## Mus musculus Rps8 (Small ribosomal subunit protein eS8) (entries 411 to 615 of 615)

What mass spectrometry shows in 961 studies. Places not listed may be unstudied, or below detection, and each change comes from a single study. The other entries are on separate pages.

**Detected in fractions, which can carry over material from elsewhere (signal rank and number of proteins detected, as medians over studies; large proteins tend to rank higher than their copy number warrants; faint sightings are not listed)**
• leptotene/zygotene spermatocytes, chromatin	#76 of 1700 (1 study)
• liver, ribosomes	#31 of 280 (1 study)
• embryonic stem cells, nucleus	#130 of 4200 (3 studies, 52 to 560)
• J774 macrophages, light membranes	#110 of 3100 (1 study)
• B16-F10 cells, protein aggregates	#76 of 1400 (1 study)
• C2C12 cells, cytoplasm	#180 of 6900 (1 study)
• cortical neurons, membranes	#110 of 1900 (1 study)
• iKras PDAC cells, OOPS organic phase	#130 of 2600 (1 study)
• pancreas, extracellular matrix	#37 of 200 (1 study)
• lens, membranes	#51 of 330 (1 study)
• Neuro-2a cells, insoluble fraction	#80 of 800 (1 study)
• pancreas, soluble fraction	#180 of 4000 (1 study)
• E0771 LM2 cells, plasma membrane	#170 of 3300 (1 study)
• embryonic fibroblasts, membranes	#180 of 3700 (1 study)
• MC3T3-E1 cells, matrix vesicles	#120 of 1600 (1 study)
• cerebral cortex, cytosol	#260 of 8200 (1 study)
• pancreatic ductal adenocarcinoma cells, integrin adhesion complexes	#61 of 420 (1 study)
• liver, membranes	#180 of 3500 (1 study)
• RAW264.7 cells, extracellular vesicles	#93 of 930 (1 study)
• embryonic fibroblasts, chromatin gradient fraction 2	#130 of 1900 (1 study)
• Engelbreth-Holm-Swarm sarcoma, extracellular matrix	#130 of 1600 (1 study)
• hepatic stellate cells, membranes	#210 of 3900 (1 study)
• brown adipocytes, mitochondria	#190 of 3200 (1 study)
• splenic dendritic cells, plasma membrane	#120 of 1400 (1 study)
• MIN6 cells, extracellular vesicles	#110 of 1100 (1 study)
• skeletal muscle, insoluble fraction	#150 of 1800 (1 study)
• mouse embryonic fibroblasts, extracellular vesicles	#60 of 280 (1 study)
• brain, nucleus	#200 of 3100 (1 study)
• liver, cytoplasm	#300 of 6600 (1 study)
• epiblast stem cells, chromatin	#230 of 4000 (1 study)
• C2C12 myotubes, culture medium	#130 of 1200 (1 study)
• cultured cancer cell lines, extracellular vesicles	#140 of 1400 (1 study)
• 4T1 cells, extracellular vesicles	#120 of 1100 (1 study)
• embryonic fibroblasts, cytoplasm	#170 of 2000 (1 study)
• liver, nucleus	#210 of 2800 (1 study)
• gonadal white adipocytes, culture medium	#340 of 6900 (1 study)
• iKras PDAC cells, RNA-bound proteins (OOPS interface)	#190 of 2200 (1 study)
• C2C12 cells, extracellular vesicles	#95 of 540 (1 study)
• brain endothelial cells, culture medium	#180 of 2000 (1 study)
• adipocytes, extracellular vesicles	#180 of 1800 (1 study)
• embryonic stem cells, chromatin	#260 of 3400 (6 studies, 63 to 600)
• kidney, ribosomes	#78 of 310 (1 study)
• cytotoxic T cells, extracellular vesicles	#180 of 1500 (1 study)
• hippocampus, cytosol	#410 of 7800 (1 study)
• heart, decellularized extracellular matrix	#250 of 2600 (1 study)
• primary hepatocytes, culture medium	#260 of 2900 (1 study)
• embryonic stem cells, acid-extracted histones	#130 of 720 (2 studies, 32 to 230)
• bone marrow c-Kit+ cells, culture medium	#160 of 1000 (1 study)
• bronchoalveolar lavage fluid, extracellular vesicles	#89 of 330 (1 study)
• MH-S cells, extracellular vesicles	#320 of 4300 (1 study)
• B16-F1 cells, extracellular vesicles	#190 of 1500 (1 study)
• T-cell blasts, T-cell immunological synaptosomes	#300 of 3300 (1 study)
• heart left ventricle, soluble fraction	#330 of 3800 (1 study)
• inferior colliculus, synaptosome-enriched P2 fraction	#370 of 4700 (1 study)
• 4T1 cells, big extracellular vesicles	#130 of 620 (1 study)
• early differentiated embryonic stem cells, chromatin	#350 of 4200 (1 study)
• cytotoxic T cells, culture medium	#180 of 1000 (1 study)
• brain, pericentric heterochromatin	#290 of 2800 (1 study)
• tail tendon, high salt/SDS extract	#190 of 1100 (1 study)
• T-cell blasts, exosomes	#310 of 3100 (1 study)
• B16-F1R2 cells, extracellular vesicles	#230 of 1500 (1 study)
• skeletal muscle, soluble fraction	#320 of 3100 (1 study)
• bone marrow-derived macrophages, culture medium	#200 of 1200 (1 study)
• liver, nuclear extract	#480 of 6500 (1 study)
• dental epithelium, cytoplasm	#170 of 790 (1 study)
• bone marrow neutrophils, neutrophil extracellular traps	#420 of 4600 (1 study)
• bone marrow-derived macrophages, extracellular vesicles	#180 of 830 (1 study)
• hepatocytes, culture medium	#230 of 1400 (1 study)
• B16-F10 cells, extracellular vesicles	#240 of 1400 (2 studies, 180 to 300)
• Matrigel, extracellular matrix	#140 of 460 (1 study)
• tail tendon, soluble fraction	#330 of 2600 (1 study)
• embryonic stem cells, nuclear extract	#380 of 3200 (2 studies, 330 to 420)
• RAW264.7 cells, culture medium	#170 of 680 (1 study)
• TKE2 cells, extracellular vesicles	#230 of 1200 (1 study)
• brain endothelial cells, extracellular vesicles	#480 of 4900 (1 study)
• intestinal organoids, mitochondria	#360 of 2700 (1 study)
• retina photoreceptor segments, photoreceptor segments	#380 of 3000 (1 study)
• T cells, extracellular vesicles	#170 of 620 (1 study)
• dermal microvascular endothelial cells, extracellular vesicles	#400 of 3300 (1 study)
• hippocampus, soluble fraction	#270 of 1500 (1 study)
• blood plasma, extracellular vesicles	#280 of 1500 (1 study)
• prostate dorsolateral lobe, extracellular matrix	#250 of 1200 (1 study)
• heart, membranes	#450 of 3800 (2 studies, 220 to 670)
• C2C12 cells, nucleus	#560 of 5800 (1 study)
• liver, post-nuclear supernatant	#470 of 3800 (1 study)
• retina outer nuclear layer, outer nuclear layer	#440 of 3200 (1 study)
• retina, membranes	#400 of 2600 (2 studies, 150 to 640)
• 3T3-J2 fibroblasts, culture medium	#260 of 1100 (1 study)
• SCLC cells, extracellular vesicles	#380 of 2300 (1 study)
• Tm1 cells, culture medium	#250 of 940 (1 study)
• bone marrow-derived dendritic cells, phagosomes	#380 of 2300 (1 study)
• liver, pericentric heterochromatin	#380 of 2100 (1 study)
• bone marrow neutrophils, neutrophil extracellular traps (Mus musculus with SFTS virus)	#560 of 4200 (1 study)
• 9091 pancreatic cancer cells, culture medium	#460 of 2700 (1 study)
• spinal cord, insoluble fraction	#540 of 3800 (1 study)
• 8661 pancreatic cancer cells, culture medium	#460 of 2600 (1 study)
• cortical cultures, culture medium	#450 of 2500 (1 study)
• heart, mitochondria	#370 of 1700 (3 studies, 290 to 500)
• hippocampus, synaptosomes	#630 of 4800 (5 studies, 240 to 1500)
• hippocampus, P2 membrane fraction	#500 of 2900 (1 study)
• kidney, extracted fraction	#450 of 2300 (1 study)
• cerebellum, synaptic membranes	#520 of 3000 (1 study)
• primary myoblasts, cytoplasm	#590 of 3800 (1 study)
• astrocytes, culture medium	#560 of 3400 (1 study)
• hippocampus, synaptic membranes	#540 of 2900 (1 study)
• brown adipose tissue, mitochondria	#530 of 2700 (2 studies, 320 to 730)
• spleen, integral membranes	#500 of 2200 (1 study)
• cortical cultures, culture medium (Mus musculus with Human alphaherpesvirus 1)	#550 of 2600 (1 study)
• forebrain excitatory neurons, nucleus	#530 of 2100 (1 study)
• prefrontal cortex, synaptic membranes	#640 of 3100 (1 study)
• cerebral cortex, synaptosomes	#930 of 6400 (2 studies, 730 to 1100)
• liver, extracellular matrix	#670 of 2800 (1 study)
• brain, mitochondria	#620 of 2400 (1 study)
• lung, nuclear extract	#1100 of 7400 (1 study)
• striatum, synaptic membranes	#780 of 3000 (1 study)
• kidney, nuclear extract	#1200 of 7200 (1 study)
• brain and spinal cord, myelin	#1100 of 4400 (1 study)
• cortical neuron neurites, neurites	#1100 of 4500 (1 study)
• gastrocnemius muscle, soluble fraction	#1300 of 4300 (1 study)
• striatum, synaptosomes	#2300 of 7800 (1 study)

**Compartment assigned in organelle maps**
• ribosome	kidney, liver, tibialis anterior muscle

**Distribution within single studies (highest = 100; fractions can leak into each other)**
• blastocyst 100, morula 53, germinal vesicle oocytes 19, 4-cell embryo 13, down to 2-cell embryo 6
• liver 100, kidney 58, brain 32
• intestinal crypt (Paneth cell-enriched) 100, intestinal villus 53, intestinal smooth muscle 31
• thymus 100, spleen 69, lung 23, kidney 17
• blastocyst 100, morula 59, 8-cell embryo 33, MII oocytes 25, down to late 2-cell embryo 15
• liver 100, kidney 54, brain 33
• bone marrow 100, spleen 82, liver 80, large intestine 62, down to small intestine 22
• paw skin 100, dorsal root ganglion 81, dorsal spinal cord 24, sciatic nerve 24
• fractions of neural stem cells: cytosol 100, whole 58, nucleus 23
• retina 100, cone photoreceptors 33, rod photoreceptors 19
• fractions of 4T1 cells: 2800 g pellet 100, small extracellular vesicles 94, large extracellular vesicles 55, blebbisomes 11, down to motile vesicles 2

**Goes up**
• 8-cell embryo vs 4-cell embryo [mouse oocytes and preimplantation embryos]: 2-fold (n=3)
• high-fat diet vs regular chow diet, 6 months [aorta of Ldlr-deficient mice]: 1.7-fold (n=4)
• activated vs naive [primary B cells from mouse lymph nodes]: 3.5-fold (n=3)
• LPS and IL-4 (24 h) vs naive [CD19+ B cells sorted from lymph nodes of adult C57BL/6 mice]: 2.6-fold (n=3)
• anti-CD40 (40 h) vs naive [B cells purified from lymph nodes of adult C57BL/6 mice]: 1.8-fold (n=3)
• anti-CD40 + IL-4 (40 h) vs naive [B cells purified from lymph nodes of adult C57BL/6 mice]: 1.9-fold (n=3)
• anti-IgM (40 h) vs naive [B cells purified from lymph nodes of adult C57BL/6 mice]: 3.4-fold (n=3)
• anti-IgM + anti-CD40 (40 h) vs naive [B cells purified from lymph nodes of adult C57BL/6 mice]: 3.4-fold (n=3); this study has 2 more such comparisons
• blastocyst vs full-grown oocyte [blastocysts from C57BL/6J female x PWK/PhJ male mice, cultured in vitro from 8-cell embryos vs full-grown oocytes of C57BL/6J female mice]: 4.9-fold (n=2)
• mTOR inhibitor (2 days) vs normal E4.5 [single pre-implantation mouse embryos]: 1.7-fold (n=5)
• 24 h anti-CD3/CD28 activation vs resting, wild type [naive CD4 T cells sorted from lymph nodes of mice]: 1.6-fold (n=3)
• neonatal vs normal-hearing adult [cochleae of male BALB/c mice vs cochleae of adult male BALB/c mice]: 5.5-fold (n=3)
• lysolecithin lesion at 7 dpi vs no injection [corpus callosum of mice]: 4.8-fold (n=4)
• lysolecithin lesion at 14 dpi vs no injection [corpus callosum of mice]: 2.1-fold (n=5)
• medium from Atg7 knockout adipocytes vs medium from wild type adipocytes, both on high-fat diet [medium conditioned for 24 h by gonadal white adipose tissue adipocytes from high-fat-diet-fed mice]: 1.8-fold (n=4)
• heterozygous Chchd10 mutant knock-in vs wild type [heart tissue of mice]: 1.4-fold (n=4)
• AAV wild-type Rbm20 vs PBS, in wild-type mice [hearts of mice]: 1.3-fold (n=4)
• wild-type Citrobacter rodentium infection vs uninfected [intestinal epithelial cells isolated from the colon of mice]: 1.4-fold (n=2)
• Coxiella burnetii infection vs uninfected [extracellular vesicles from J774 mouse macrophage cultures]: 1.5-fold
• DEN-induced tumor vs saline-treated liver [mitochondria isolated from liver of adult C3H/HeJ mice]: 1.6-fold (n=8)
• DEN-induced tumor vs nontumor tissue of DEN-treated mice [mitochondria isolated from liver of adult C3H/HeJ mice]: 1.7-fold (n=9)
• 4T1 tumor-bearing sham-irradiated vs non-tumor-bearing control [lungs of adult female Balb/c mice]: 3.5-fold (n=4)
• IgE and IL-33 vs untreated [cultured primary mouse mast cells]: 1.5-fold (n=4)
• morula vs 8-cell embryo [mouse oocytes and pre-implantation embryos, zona pellucida removed]: 4.9-fold (n=2)
• morula vs 8-cell embryo [mouse oocytes and preimplantation embryos]: 1.7-fold (n=3)
• 24 h activation with anti-CD3/CD28 vs resting, young mice [naive CD4+ T cells purified from spleens of mice]: 1.8-fold (n=3)
• 24 h 2D culture of primary hepatocytes vs whole liver [primary hepatocytes isolated from liver of adult male C57BL/6NTac mice and 2D-cultured vs liver of adult male C57BL/6NTac mice]: 6.1-fold (n=8)
• IFN-γ activation vs resting [phagosomes isolated from RAW264.7 mouse macrophages]: 3.6-fold (n=3)
• AdipoR1 knockout vs wild type [neural retina of mice]: 1.6-fold (n=6)
• Tmem232 knockout vs wild type [sperm from the cauda epididymis of 8-week-old male mice]: 1.5-fold (n=3)
• activated (CD11a-positive) vs control (CD11a-negative) CD4+ T cells, in P2rx7 knockout mice [flow-sorted splenic CD4+ T cells from Plasmodium chabaudi-infected mice at day 6 of infection]: 1.6-fold (n=3)

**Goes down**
• trametinib plus nintedanib (3 days) vs untreated [secreted proteins in concentrated culture supernatant of mouse 9091 pancreatic cancer cells]: 1.6-fold (n=3)
• trametinib plus nintedanib (7 days) vs untreated [secreted proteins in concentrated culture supernatant of mouse 9091 pancreatic cancer cells]: 1.7-fold (n=3)
• MYCi361 vs untreated, both activated [primary B cells from mouse lymph nodes]: 1.5-fold (n=3)
• M1 polarisation vs M0, wild-type macrophages [conditioned medium (secretome) of cultured wild-type mouse bone marrow-derived macrophages]: 1.6-fold (n=4)
• 4 weeks vs 1 week of age [brain of C57BL/6J mice]: 1.8-fold (n=9)
• ZNG1 mutant vs wild type, both with Beng50 [cultured mouse cells with mutant ZNG1 vs cultured mouse cells with wild-type ZNG1]: 1.6-fold (n=4)
• 2i + LIF medium vs serum + LIF medium [chromatin purified by SPACE from 46C mouse embryonic stem cells]: 1.5-fold (n=2)
• day 4 neutrophils vs day 0 progenitors, control cells [neutrophils differentiated from mouse Hoxb8 cells for 4 days vs mouse Hoxb8 cell-derived progenitors, before differentiation]: 1.7-fold (n=3)
• late 2-cell embryo vs late 1-cell embryo [mouse oocytes and preimplantation embryos]: 1.5-fold (n=3)
• NPLC0393 vs no NPLC0393, both with CCl4 [liver of male C57BL/6 mice]: 1.4-fold (n=3)
• high-fat diet vs normal chow diet [liver of mice]: 1.7-fold (n=8)
• day 21 vs day 7 of osteogenic differentiation [matrix vesicles isolated from extracellular matrix of MC3T3-E1 mouse osteoblast cultures]: 2.2-fold (n=3)
• E15.5 vs E14 [neocortex lysate of CD-1 mice]: 1.5-fold (n=3)
• 14-week-old vs 4-week-old females [sciatic nerve of C57BL/6J mice]: 1.5-fold (n=3)
• p300/CBP double knockout (day 5) vs wild type [tibialis anterior skeletal muscle of adult mice]: 1.3-fold (n=3)

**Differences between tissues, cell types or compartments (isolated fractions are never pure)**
• big EVs vs small EVs [Mus musculus 4T1 cells]: 2.4-fold lower (n=3)
• MoVes vs small EVs [extracellular vesicles from mouse 4T1 breast cancer cells]: 50-fold lower (n=3)
• MoVes vs large EVs [extracellular vesicles from mouse 4T1 breast cancer cells]: 38-fold lower (n=3)
• MDVs vs parental mitochondria, PINK1 wild-type [Mus musculus brain]: 2.2-fold higher (n=3)
• brain capillary fraction vs whole brain lysate [Mus musculus]: 1.8-fold higher (n=4)
• dorsal spinal cord vs dorsal root ganglia [Mus musculus]: 3.3-fold lower (n=6)
• crypt region (Paneth cell-enriched) vs villi [laser-capture microdissected regions of mouse small intestine]: 1.8-fold higher (n=3)
• crypt region (Paneth cell-enriched) vs smooth muscle [laser-capture microdissected regions of mouse small intestine]: 3.3-fold higher (n=3)
• kidney vs brain [Mus musculus]: 1.8-fold higher (n=2)
• kidney vs brain [Mus musculus]: 1.6-fold higher (n=2)
• kidney vs liver, ZT4 [Mus musculus nuclear extract]: 2.7-fold lower (n=3)
• kidney vs liver, ZT7 [Mus musculus nuclear extract]: 4.1-fold lower (n=3)
• liver vs kidney [Mus musculus]: 1.4-fold higher (n=4)
• liver vs brain [Mus musculus]: 3.1-fold higher (n=2)
• liver vs brain [Mus musculus]: 3-fold higher (n=2)
• lung vs liver [Mus musculus membranes]: 2.5-fold lower (n=3)
• lung vs liver, ZT7 [Mus musculus nuclear extract]: 5-fold lower (n=3)
• nucleus vs whole cell input [mouse neural stem cells]: 2.5-fold lower (n=4)
• nucleus vs cytosol [mouse neural stem cells]: 4.4-fold lower (n=4)
• sorted mast cells vs total peritoneal exudate cells [Mus musculus]: 2.5-fold lower (n=6)
• TIS vs parental cell lysate [Mus musculus T-cell blasts]: 2-fold lower (n=3)
• exosomes vs parental cell lysate [Mus musculus T-cell blasts]: 1.6-fold higher (n=3)

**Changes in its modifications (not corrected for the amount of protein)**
• S160 phosphorylation (P62242): dexamethasone vs untreated, both insulin-stimulated [mouse 3T3-L1 adipocytes differentiated in culture]: 2.8-fold lower (n=4)
• S160 phosphorylation (P62242): JAK2 V617F vs wild-type JAK2, both untreated [mouse Ba/F3 pro-B cells expressing JAK2]: 2.1-fold lower (n=4)
• S160 phosphorylation (P62242): 32 °C vs 37 °C, both in 350 mOsm/l medium [quiescent primary lung fibroblasts from mice, grown to confluence in culture]: 2.9-fold lower (n=2)
• T130 phosphorylation (P62242): quizartinib (24 h) vs untreated [mouse Ba/F3 cells expressing FLT3-ITD with the insertion in the juxtamembrane domain]: 1.9-fold higher (n=4)
• T130 phosphorylation (P62242): p38a deletion (4-hydroxytamoxifen) vs ethanol vehicle [mouse mammary tumour cells with a conditional p38a (Mapk14) allele, SILAC-labelled cultures, phosphopeptide-enriched]: 5.6-fold higher (n=7)